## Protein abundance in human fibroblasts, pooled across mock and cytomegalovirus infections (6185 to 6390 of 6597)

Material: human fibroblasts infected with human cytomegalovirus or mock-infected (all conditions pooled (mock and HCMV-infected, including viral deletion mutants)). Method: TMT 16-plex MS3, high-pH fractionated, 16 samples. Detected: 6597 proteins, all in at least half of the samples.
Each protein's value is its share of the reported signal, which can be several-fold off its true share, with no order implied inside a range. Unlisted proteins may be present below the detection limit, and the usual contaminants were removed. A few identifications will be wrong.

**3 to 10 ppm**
{"gene": "ABCD4", "accession": "O14678", "matched_species": "Homo sapiens"}
{"gene": "ACAD10", "accession": "Q6JQN1", "matched_species": "Homo sapiens"}
{"gene": "ADAMTS1", "accession": "Q9UHI8", "matched_species": "Homo sapiens"}
{"gene": "ADAT2", "accession": "Q7Z6V5", "matched_species": "Homo sapiens"}
{"gene": "ALKBH4", "accession": "Q9NXW9", "matched_species": "Homo sapiens"}
{"gene": "ANKRD40", "accession": "Q6AI12", "matched_species": "Homo sapiens"}
{"gene": "ANKRD46", "accession": "Q86W74", "matched_species": "Homo sapiens"}
{"gene": "ANO8", "accession": "Q9HCE9", "matched_species": "Homo sapiens"}
{"gene": "ARHGAP28", "accession": "Q9P2N2", "matched_species": "Homo sapiens"}
{"gene": "ARHGAP32", "accession": "A7KAX9", "matched_species": "Homo sapiens"}
{"gene": "ARL6IP1", "accession": "Q15041", "matched_species": "Homo sapiens"}
{"gene": "ARMCX4", "accession": "Q5H9R4", "matched_species": "Homo sapiens"}
{"gene": "ARRDC1", "accession": "Q8N5I2", "matched_species": "Homo sapiens"}
{"gene": "ATP11A", "accession": "P98196", "matched_species": "Homo sapiens"}
{"gene": "ATXN3", "accession": "P54252", "matched_species": "Homo sapiens"}
{"gene": "B3GAT3", "accession": "O94766", "matched_species": "Homo sapiens"}
{"gene": "B4GALT3", "accession": "O60512", "matched_species": "Homo sapiens"}
{"gene": "BACH1", "accession": "O14867", "matched_species": "Homo sapiens"}
{"gene": "BIRC5", "accession": "O15392", "matched_species": "Homo sapiens"}
{"gene": "BNC2", "accession": "Q6ZN30", "matched_species": "Homo sapiens"}
{"gene": "BRCA1", "accession": "P38398", "matched_species": "Homo sapiens"}
{"gene": "BRMS1", "accession": "Q9HCU9", "matched_species": "Homo sapiens"}
{"gene": "BRPF3", "accession": "Q9ULD4", "matched_species": "Homo sapiens"}
{"gene": "BUD23", "accession": "O43709", "matched_species": "Homo sapiens"}
{"gene": "C1orf174", "accession": "Q8IYL3", "matched_species": "Homo sapiens"}
{"gene": "CACNA1I", "accession": "Q9P0X4", "matched_species": "Homo sapiens"}
{"gene": "CASP8AP2", "accession": "Q9UKL3", "matched_species": "Homo sapiens"}
{"gene": "CCDC71", "accession": "Q8IV32", "matched_species": "Homo sapiens"}
{"gene": "CCNYL1", "accession": "Q8N7R7", "matched_species": "Homo sapiens"}
{"gene": "CD248", "accession": "Q9HCU0", "matched_species": "Homo sapiens"}
{"gene": "CDAN1", "accession": "Q8IWY9", "matched_species": "Homo sapiens"}
{"gene": "CDKN1A", "accession": "P38936", "matched_species": "Homo sapiens"}
{"gene": "CEP85", "accession": "Q6P2H3", "matched_species": "Homo sapiens"}
{"gene": "CHML", "accession": "P26374", "matched_species": "Homo sapiens"}
{"gene": "CIAO3", "accession": "Q9H6Q4", "matched_species": "Homo sapiens"}
{"gene": "CIR1", "accession": "Q86X95", "matched_species": "Homo sapiens"}
{"gene": "CKAP2L", "accession": "Q8IYA6", "matched_species": "Homo sapiens"}
{"gene": "COL16A1", "accession": "Q07092", "matched_species": "Homo sapiens"}
{"gene": "COL4A1", "accession": "P02462", "matched_species": "Homo sapiens"}
{"gene": "COQ5", "accession": "Q5HYK3", "matched_species": "Homo sapiens"}
{"gene": "CORO2A", "accession": "Q92828", "matched_species": "Homo sapiens"}
{"gene": "COX15", "accession": "Q7KZN9", "matched_species": "Homo sapiens"}
{"gene": "CRYL1", "accession": "Q9Y2S2", "matched_species": "Homo sapiens"}
{"gene": "CTDSPL2", "accession": "Q05D32", "matched_species": "Homo sapiens"}
{"gene": "DAD1", "accession": "P61803", "matched_species": "Homo sapiens"}
{"gene": "DAPK2", "accession": "Q9UIK4", "matched_species": "Homo sapiens"}
{"gene": "DDHD1", "accession": "Q8NEL9", "matched_species": "Homo sapiens"}
{"gene": "DERL1", "accession": "Q9BUN8", "matched_species": "Homo sapiens"}
{"gene": "DERL2", "accession": "Q9GZP9", "matched_species": "Homo sapiens"}
{"gene": "DHRSX", "accession": "Q8N5I4", "matched_species": "Homo sapiens"}
{"gene": "DMXL1", "accession": "Q9Y485", "matched_species": "Homo sapiens"}
{"gene": "DNLZ", "accession": "Q5SXM8", "matched_species": "Homo sapiens"}
{"gene": "DPAGT1", "accession": "Q9H3H5", "matched_species": "Homo sapiens"}
{"gene": "DPY19L3", "accession": "Q6ZPD9", "matched_species": "Homo sapiens"}
{"gene": "DSCC1", "accession": "Q9BVC3", "matched_species": "Homo sapiens"}
{"gene": "DUSP11", "accession": "O75319", "matched_species": "Homo sapiens"}
{"gene": "EEIG1", "accession": "Q5T9C2", "matched_species": "Homo sapiens"}
{"gene": "ELL2", "accession": "O00472", "matched_species": "Homo sapiens"}
{"gene": "ELOF1", "accession": "P60002", "matched_species": "Homo sapiens"}
{"gene": "ETV5", "accession": "P41161", "matched_species": "Homo sapiens"}
{"gene": "F10", "accession": "P00742", "matched_species": "Homo sapiens"}
{"gene": "FAM98C", "accession": "Q17RN3", "matched_species": "Homo sapiens"}
{"gene": "FBH1", "accession": "Q8NFZ0", "matched_species": "Homo sapiens"}
{"gene": "FBRS", "accession": "Q9HAH7", "matched_species": "Homo sapiens"}
{"gene": "FBXW8", "accession": "Q8N3Y1", "matched_species": "Homo sapiens"}
{"gene": "FDX2", "accession": "Q6P4F2", "matched_species": "Homo sapiens"}
{"gene": "FEM1B", "accession": "Q9UK73", "matched_species": "Homo sapiens"}
{"gene": "FERMT1", "accession": "Q9BQL6", "matched_species": "Homo sapiens"}
{"gene": "FSTL3", "accession": "O95633", "matched_species": "Homo sapiens"}
{"gene": "FUT11", "accession": "Q495W5", "matched_species": "Homo sapiens"}
{"gene": "FUT8", "accession": "Q9BYC5", "matched_species": "Homo sapiens"}
{"gene": "GEMIN7", "accession": "Q9H840", "matched_species": "Homo sapiens"}
{"gene": "GTSE1", "accession": "Q9NYZ3", "matched_species": "Homo sapiens"}
{"gene": "GZF1", "accession": "Q9H116", "matched_species": "Homo sapiens"}
{"gene": "H3C15", "accession": "Q71DI3", "matched_species": "Homo sapiens"}
{"gene": "HERPUD2", "accession": "Q9BSE4", "matched_species": "Homo sapiens"}
{"gene": "HEXIM2", "accession": "Q96MH2", "matched_species": "Homo sapiens"}
{"gene": "IFI44", "accession": "Q8TCB0", "matched_species": "Homo sapiens"}
{"gene": "INA", "accession": "Q16352", "matched_species": "Homo sapiens"}
{"gene": "ING2", "accession": "Q9H160", "matched_species": "Homo sapiens"}
{"gene": "INTS5", "accession": "Q6P9B9", "matched_species": "Homo sapiens"}
{"gene": "IRS1", "accession": "P35568", "matched_species": "Homo sapiens"}
{"gene": "ISCA2", "accession": "Q86U28", "matched_species": "Homo sapiens"}
{"gene": "ITGBL1", "accession": "O95965", "matched_species": "Homo sapiens"}
{"gene": "KANSL2", "accession": "Q9H9L4", "matched_species": "Homo sapiens"}
{"gene": "KAT2B", "accession": "Q92831", "matched_species": "Homo sapiens"}
{"gene": "KAT6B", "accession": "Q8WYB5", "matched_species": "Homo sapiens"}
{"gene": "KBTBD8", "accession": "Q8NFY9", "matched_species": "Homo sapiens"}
{"gene": "KCTD6", "accession": "Q8NC69", "matched_species": "Homo sapiens"}
{"gene": "KDM4B", "accession": "O94953", "matched_species": "Homo sapiens"}
{"gene": "KIF14", "accession": "Q15058", "matched_species": "Homo sapiens"}
{"gene": "KLHL7", "accession": "Q8IXQ5", "matched_species": "Homo sapiens"}
{"gene": "L3MBTL2", "accession": "Q969R5", "matched_species": "Homo sapiens"}
{"gene": "LAMA4", "accession": "Q16363", "matched_species": "Homo sapiens"}
{"gene": "LNX2", "accession": "Q8N448", "matched_species": "Homo sapiens"}
{"gene": "LRRC8D", "accession": "Q7L1W4", "matched_species": "Homo sapiens"}
{"gene": "MAFK", "accession": "O60675", "matched_species": "Homo sapiens"}
{"gene": "MAP3K6", "accession": "O95382", "matched_species": "Homo sapiens"}
{"gene": "MAP6", "accession": "Q96JE9", "matched_species": "Homo sapiens"}
{"gene": "MAPDA", "accession": "Q6DHV7", "matched_species": "Homo sapiens"}
{"gene": "MBLAC2", "accession": "Q68D91", "matched_species": "Homo sapiens"}
{"gene": "METTL15", "accession": "A6NJ78", "matched_species": "Homo sapiens"}
{"gene": "MFHAS1", "accession": "Q9Y4C4", "matched_species": "Homo sapiens"}
{"gene": "MGRN1", "accession": "O60291", "matched_species": "Homo sapiens"}
{"gene": "MID2", "accession": "Q9UJV3", "matched_species": "Homo sapiens"}
{"gene": "MRFAP1", "accession": "Q9Y605", "matched_species": "Homo sapiens"}
{"gene": "MXRA8", "accession": "Q9BRK3", "matched_species": "Homo sapiens"}
{"gene": "NAV2", "accession": "Q8IVL1", "matched_species": "Homo sapiens"}
{"gene": "NAV3", "accession": "Q8IVL0", "matched_species": "Homo sapiens"}
{"gene": "NBEAL2", "accession": "Q6ZNJ1", "matched_species": "Homo sapiens"}
{"gene": "NCAPH2", "accession": "Q6IBW4", "matched_species": "Homo sapiens"}
{"gene": "NDE1", "accession": "Q9NXR1", "matched_species": "Homo sapiens"}
{"gene": "NME3", "accession": "Q13232", "matched_species": "Homo sapiens"}
{"gene": "NMES1", "accession": "Q9C002", "matched_species": "Homo sapiens"}
{"gene": "NSUN4", "accession": "Q96CB9", "matched_species": "Homo sapiens"}
{"gene": "NUS1", "accession": "Q96E22", "matched_species": "Homo sapiens"}
{"gene": "OSGEPL1", "accession": "Q9H4B0", "matched_species": "Homo sapiens"}
{"gene": "PAK5", "accession": "Q9P286", "matched_species": "Homo sapiens"}
{"gene": "PAXX", "accession": "Q9BUH6", "matched_species": "Homo sapiens"}
{"gene": "PCNX1", "accession": "Q96RV3", "matched_species": "Homo sapiens"}
{"gene": "PDF", "accession": "Q9HBH1", "matched_species": "Homo sapiens"}
{"gene": "PHF8", "accession": "Q9UPP1", "matched_species": "Homo sapiens"}
{"gene": "PLD1", "accession": "Q13393", "matched_species": "Homo sapiens"}
{"gene": "PNKD", "accession": "Q8N490", "matched_species": "Homo sapiens"}
{"gene": "POLG", "accession": "P54098", "matched_species": "Homo sapiens"}
{"gene": "PPFIA2", "accession": "O75334", "matched_species": "Homo sapiens"}
{"gene": "PPP1R13B", "accession": "Q96KQ4", "matched_species": "Homo sapiens"}
{"gene": "PPT2", "accession": "Q9UMR5", "matched_species": "Homo sapiens"}
{"gene": "PRR14", "accession": "Q9BWN1", "matched_species": "Homo sapiens"}
{"gene": "PRRT3", "accession": "Q5FWE3", "matched_species": "Homo sapiens"}
{"gene": "PRXL2B", "accession": "Q8TBF2", "matched_species": "Homo sapiens"}
{"gene": "PSEN1", "accession": "P49768", "matched_species": "Homo sapiens"}
{"gene": "PTOV1", "accession": "Q86YD1", "matched_species": "Homo sapiens"}
{"gene": "PYCR3", "accession": "Q53H96", "matched_species": "Homo sapiens"}
{"gene": "R3HCC1L", "accession": "Q7Z5L2", "matched_species": "Homo sapiens"}
{"gene": "RAP2C", "accession": "Q9Y3L5", "matched_species": "Homo sapiens"}
{"gene": "RECK", "accession": "O95980", "matched_species": "Homo sapiens"}
{"gene": "REST", "accession": "Q13127", "matched_species": "Homo sapiens"}
{"gene": "RETREG2", "accession": "Q8NC44", "matched_species": "Homo sapiens"}
{"gene": "RNF41", "accession": "Q9H4P4", "matched_species": "Homo sapiens"}
{"gene": "RNF7", "accession": "Q9UBF6", "matched_species": "Homo sapiens"}
{"gene": "RPS6KC1", "accession": "Q96S38", "matched_species": "Homo sapiens"}
{"gene": "RSPRY1", "accession": "Q96DX4", "matched_species": "Homo sapiens"}
{"gene": "RTL8C", "accession": "A6ZKI3", "matched_species": "Homo sapiens"}
{"gene": "SECISBP2", "accession": "Q96T21", "matched_species": "Homo sapiens"}
{"gene": "SELENOK", "accession": "Q9Y6D0", "matched_species": "Homo sapiens"}
{"gene": "SEMA3C", "accession": "Q99985", "matched_species": "Homo sapiens"}
{"gene": "SENP6", "accession": "Q9GZR1", "matched_species": "Homo sapiens"}
{"gene": "SH3RF3", "accession": "Q8TEJ3", "matched_species": "Homo sapiens"}
{"gene": "SHROOM1", "accession": "Q2M3G4", "matched_species": "Homo sapiens"}
{"gene": "SIPA1", "accession": "Q96FS4", "matched_species": "Homo sapiens"}
{"gene": "SLC15A4", "accession": "Q8N697", "matched_species": "Homo sapiens"}
{"gene": "SLC35F6", "accession": "Q8N357", "matched_species": "Homo sapiens"}
{"gene": "SLC38A9", "accession": "Q8NBW4", "matched_species": "Homo sapiens"}
{"gene": "SLC39A11", "accession": "Q8N1S5", "matched_species": "Homo sapiens"}
{"gene": "SLC4A3", "accession": "P48751", "matched_species": "Homo sapiens"}
{"gene": "SLC9A6", "accession": "Q92581", "matched_species": "Homo sapiens"}
{"gene": "SMAD5", "accession": "Q99717", "matched_species": "Homo sapiens"}
{"gene": "SMURF2", "accession": "Q9HAU4", "matched_species": "Homo sapiens"}
{"gene": "SMYD4", "accession": "Q8IYR2", "matched_species": "Homo sapiens"}
{"gene": "SNRNP35", "accession": "Q16560", "matched_species": "Homo sapiens"}
{"gene": "SP4", "accession": "Q02446", "matched_species": "Homo sapiens"}
{"gene": "SPIN1", "accession": "Q9Y657", "matched_species": "Homo sapiens"}
{"gene": "SPPL2A", "accession": "Q8TCT8", "matched_species": "Homo sapiens"}
{"gene": "STAMBPL1", "accession": "Q96FJ0", "matched_species": "Homo sapiens"}
{"gene": "STARD7", "accession": "Q9NQZ5", "matched_species": "Homo sapiens"}
{"gene": "STAT5B", "accession": "P51692", "matched_species": "Homo sapiens"}
{"gene": "STC2", "accession": "O76061", "matched_species": "Homo sapiens"}
{"gene": "SULT1A3", "accession": "P0DMM9", "matched_species": "Homo sapiens"}
{"gene": "SUOX", "accession": "P51687", "matched_species": "Homo sapiens"}
{"gene": "SV2A", "accession": "Q7L0J3", "matched_species": "Homo sapiens"}
{"gene": "TADA3", "accession": "O75528", "matched_species": "Homo sapiens"}
{"gene": "TAF3", "accession": "Q5VWG9", "matched_species": "Homo sapiens"}
{"gene": "TECPR1", "accession": "Q7Z6L1", "matched_species": "Homo sapiens"}
{"gene": "TIFA", "accession": "Q96CG3", "matched_species": "Homo sapiens"}
{"gene": "TMEM161A", "accession": "Q9NX61", "matched_species": "Homo sapiens"}
{"gene": "TMEM245", "accession": "Q9H330", "matched_species": "Homo sapiens"}
{"gene": "TNFRSF10B", "accession": "O14763", "matched_species": "Homo sapiens"}
{"gene": "TNFRSF1A", "accession": "P19438", "matched_species": "Homo sapiens"}
{"gene": "TNNC2", "accession": "P02585", "matched_species": "Homo sapiens"}
{"gene": "TOMM6", "accession": "Q96B49", "matched_species": "Homo sapiens"}
{"gene": "TOR3A", "accession": "Q9H497", "matched_species": "Homo sapiens"}
{"gene": "TOR4A", "accession": "Q9NXH8", "matched_species": "Homo sapiens"}
{"gene": "TRAPPC1", "accession": "Q9Y5R8", "matched_species": "Homo sapiens"}
{"gene": "TRIM23", "accession": "P36406", "matched_species": "Homo sapiens"}
{"gene": "TRIT1", "accession": "Q9H3H1", "matched_species": "Homo sapiens"}
{"gene": "TSPAN31", "accession": "Q12999", "matched_species": "Homo sapiens"}
{"gene": "TTC39B", "accession": "Q5VTQ0", "matched_species": "Homo sapiens"}
{"gene": "UBN2", "accession": "Q6ZU65", "matched_species": "Homo sapiens"}
{"gene": "UL27", "accession": "Q6SWA4", "matched_species": "Human cytomegalovirus"}
{"gene": "UMAD1", "accession": "C9J7I0", "matched_species": "Homo sapiens"}
{"gene": "UNC93B1", "accession": "Q9H1C4", "matched_species": "Homo sapiens"}
{"gene": "US15", "accession": "F5HFH0", "matched_species": "Human cytomegalovirus"}
{"gene": "VLDLR", "accession": "P98155", "matched_species": "Homo sapiens"}
{"gene": "VPS13A", "accession": "Q96RL7", "matched_species": "Homo sapiens"}
{"gene": "VTI1B", "accession": "Q9UEU0", "matched_species": "Homo sapiens"}
{"gene": "WDR19", "accession": "Q8NEZ3", "matched_species": "Homo sapiens"}
{"gene": "WDR24", "accession": "Q96S15", "matched_species": "Homo sapiens"}
{"gene": "WDR73", "accession": "Q6P4I2", "matched_species": "Homo sapiens"}
{"gene": "WDTC1", "accession": "Q8N5D0", "matched_species": "Homo sapiens"}
{"gene": "WNT5B", "accession": "Q9H1J7", "matched_species": "Homo sapiens"}
{"gene": "WWC3", "accession": "Q9ULE0", "matched_species": "Homo sapiens"}
{"gene": "WWOX", "accession": "Q9NZC7", "matched_species": "Homo sapiens"}
{"gene": "YJU2B", "accession": "P13994", "matched_species": "Homo sapiens"}
{"gene": "ZMYM3", "accession": "Q14202", "matched_species": "Homo sapiens"}
{"gene": "ZNF250", "accession": "P15622", "matched_species": "Homo sapiens"}